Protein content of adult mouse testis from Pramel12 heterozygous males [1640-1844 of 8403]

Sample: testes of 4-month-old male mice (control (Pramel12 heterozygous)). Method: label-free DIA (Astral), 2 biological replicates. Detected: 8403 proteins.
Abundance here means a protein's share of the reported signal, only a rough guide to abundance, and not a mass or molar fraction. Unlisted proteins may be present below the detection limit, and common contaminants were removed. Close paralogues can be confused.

F13a1: 0.012%; Ppa2: 0.012%; Exosc2: 0.012%; Rnf7: 0.012%; Cpox: 0.012%; Rab31: 0.012%; Txnrd1: 0.012%; Cavin1: 0.012%; Spatc1: 0.012%; Heatr5b: 0.012%; LRWD1: 0.012%; Ndufb10: 0.012%; Ndufa9: 0.012%; Uap1l1: 0.012%; Por: 0.012%; Tulp2: 0.012%; Ddhd1: 0.012%; Asah1: 0.012%.
Kif3a: 0.012%; Sptan1: 0.012%; Sh3bgrl3: 0.012%; Hdhd5: 0.012%; Nectin2: 0.012%; Pdcd6: 0.012%; Zc3h14: 0.012%; Celf1: 0.012%; Rab5b: 0.012%; Sf3a3: 0.012%; Hspb9: 0.012%; Uso1: 0.012%; Wdr82: 0.012%; Lsm8: 0.012%; Map7: 0.012%; Mgat4d: 0.012%; Tusc3: 0.012%; Ndufb8: 0.012%.
Hdgfl2: 0.012%; Cmas: 0.012%; Lsm6: 0.012%; Dctn1: 0.012%; Arpc1b: 0.012%; Kyat1: 0.012%; Mt-Cyb: 0.012%; Ndufb4: 0.012%; Itpr3: 0.012%; Tgm2: 0.012%; Atp6v1e1: 0.012%; Ahcyl2: 0.012%; Mob1a: 0.012%; Ttc27: 0.012%; Usp34: 0.012%; Lsm7: 0.012%; Nme7: 0.012%; Npepps: 0.012%.
Ggct: 0.012%; Smarca5: 0.012%; Afg3l2: 0.012%; Psmg2: 0.012%; Ndufb7: 0.012%; Eif2a: 0.012%; Xpo7: 0.012%; Cherp: 0.012%; Chmp2b: 0.012%; Hectd1: 0.012%; Vkorc1: 0.012%; Prmt7: 0.012%; Ndc1: 0.012%; Dnajc7: 0.012%; Cst13: 0.012%; Lrpprc: 0.012%; Actr1b: 0.012%; Col1a1: 0.012%.
Idh2: 0.012%; Ank3: 0.012%; Ralgapb: 0.012%; Usp4: 0.012%; Prpf6: 0.012%; Dhrs4: 0.012%; Ufm1: 0.012%; Ssh2: 0.012%; Ero1a: 0.012%; Cenpo: 0.011%; Abcf2: 0.011%; Ndufb6: 0.011%; Asph: 0.011%; Snx19: 0.011%; Scamp1: 0.011%; Abcf1: 0.011%; Tsnax: 0.011%; Cyth2: 0.011%.
Usp24: 0.011%; Rsph3a: 0.011%; Rae1: 0.011%; Ssrp1: 0.011%; Tarbp2: 0.011%; Agpat4: 0.011%; Prkn: 0.011%; Mrc1: 0.011%; Lsm2: 0.011%; Tomm5: 0.011%; Rrbp1: 0.011%; Pnp: 0.011%; Enoph1: 0.011%; Tmf1: 0.011%; Cpsf1: 0.011%; Mtap: 0.011%; Septin9: 0.011%; Ist1: 0.011%.
Abhd10: 0.011%; Xrcc1: 0.011%; Zswim8: 0.011%; Eif2b4: 0.011%; Rai14: 0.011%; Caprin1: 0.011%; Ndrg2: 0.011%; H2al1a: 0.011%; Luc7l2: 0.011%; Tbl2: 0.011%; Wnk1: 0.011%; Hspa14: 0.011%; Myh9: 0.011%; Agrn: 0.011%; Lyar: 0.011%; Ppp4c: 0.011%; Abca5: 0.011%; Aprt: 0.011%.
Lsm4: 0.011%; Sepsecs: 0.011%; Lypla2: 0.011%; Wdr19: 0.011%; Hdlbp: 0.011%; Pfdn6: 0.011%; Dhrs1: 0.011%; Rcc1: 0.011%; Mcrip1: 0.011%; Ubl4b: 0.011%; Tns1: 0.011%; Ptdss2: 0.011%; Alg8: 0.011%; Gbf1: 0.011%; Rbm25: 0.011%; Ndufb11: 0.011%; Tmem167a: 0.011%; Cpt1b: 0.011%.
Fhl5: 0.011%; Adam5: 0.011%; Cpq: 0.011%; Lnpk: 0.011%; Idi1: 0.011%; Ndufa3: 0.011%; Hdgfl3: 0.011%; Lipe: 0.011%; Thnsl1: 0.011%; Capza3: 0.011%; Tollip: 0.011%; Elapor1: 0.011%; Hint2: 0.011%; Ndufa10: 0.011%; Eps15: 0.011%; Mettl22: 0.011%; Gclc: 0.011%; Sirt2: 0.011%.
Nup98: 0.011%; Pacrg: 0.011%; Bzw2: 0.011%; Lonp1: 0.011%; Bspry: 0.011%; Ubr4: 0.011%; Fis1: 0.011%; Emc7: 0.011%; Gstm4: 0.011%; Suclg2: 0.011%; Nudt14: 0.011%; Tes: 0.011%; Stam2: 0.011%; Tars1: 0.011%; Tm9sf3: 0.011%; Fntb: 0.011%; Slc29a1: 0.011%; Folr1: 0.011%.
Csnk2a1: 0.011%; Erg28: 0.011%; Ubxn4: 0.011%; Psme3: 0.011%; Odad2: 0.011%; Sort1: 0.011%; Nfatc2ip: 0.011%; Blvra: 0.011%; Memo1: 0.011%; Spr: 0.011%; Sgta: 0.011%; Clint1: 0.011%; Ube2q1: 0.011%; Pold1: 0.011%; Rpl28: 0.011%; Ogfr: 0.011%; Nudt3: 0.011%; Ccdc39: 0.01%.
Prune1: 0.01%; Trnt1: 0.01%; Timm17b: 0.01%; Apip: 0.01%; Bcap29: 0.01%; Actn1: 0.01%; Hsd17b11: 0.01%.